# Beta-enolase (ENO3) in Bos taurus

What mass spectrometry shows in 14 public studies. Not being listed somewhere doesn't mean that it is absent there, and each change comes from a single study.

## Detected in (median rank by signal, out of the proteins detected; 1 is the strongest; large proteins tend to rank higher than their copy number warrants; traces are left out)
  skeletal muscle  rank 8 of 580 (2 studies, 6 to 9)
  longissimus thoracis muscle  rank 12 of 600 (1 study)
  foodcrust  rank 37 of 230 (1 study)
  arcuate nucleus  rank 400 of 4300 (1 study)
  myoblasts  rank 690 of 4800 (1 study)
  cerebral cortex  rank 550 of 1200 (1 study)
  sperm  rank 1700 of 2500 (1 study)
  kidney  rank 3500 of 5200 (1 study)

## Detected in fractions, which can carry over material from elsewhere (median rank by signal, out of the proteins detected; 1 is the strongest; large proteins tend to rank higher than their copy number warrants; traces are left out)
  bone, hydroxylamine extract  rank 68 of 410 (1 study)
  bone, guanidine HCl extract  rank 100 of 620 (1 study)
  rod outer segments, membranes  rank 370 of 2900 (1 study)
  heart, mitochondria  rank 430 of 3500 (1 study)

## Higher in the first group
  heat inactivation after EV depletion vs no heat inactivation — small extracellular vesicles isolated by ultracentrifugation from foetal bovine serum — 4.6× (n=3)
  heat inactivation after EV depletion vs heat inactivation before EV depletion — small extracellular vesicles isolated by ultracentrifugation from foetal bovine serum — 2.4× (n=3)
  conventional differentiation medium vs undifferentiated myoblasts in myoblast medium — primary bovine myoblast lines derived from skeletal muscle and expanded in culture — 2.3× (n=2)

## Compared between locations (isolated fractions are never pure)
  outer cortex region 2 vs inner cortex — insoluble fraction of lens cortex fiber cells from bovine lenses — 2.1× lower (n=4)